## yqfB – Membrane protein YqfB, Bacillus subtilis [P54467]

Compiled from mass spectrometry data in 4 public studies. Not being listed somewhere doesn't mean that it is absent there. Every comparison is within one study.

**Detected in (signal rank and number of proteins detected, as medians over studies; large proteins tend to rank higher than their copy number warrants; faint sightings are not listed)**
- cultured cells: #1000 of 1700 (2 studies)

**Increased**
- Bacillus subtilis PY79 cells with clean deletion of rsbRA-rsbS and all other stressosome components | 3% ethanol (60 min) vs untreated, in stressosome deletion strain | 1.8-fold (n=3)
- Bacillus subtilis PY79 cells with stop codons in rsbRA and rsbS and deletion of other stressosome components | 3% ethanol (60 min) vs untreated, in rsbRA/rsbS stop-codon strain | 1.8-fold (n=3)
- pellicle biofilm of Bacillus subtilis NCIB 3610 | 20 h vs 8 h of biofilm growth | 3.3-fold (n=3)
- pellicle biofilm of Bacillus subtilis NCIB 3610 | 32 h vs 8 h of biofilm growth | 5.4-fold (n=3)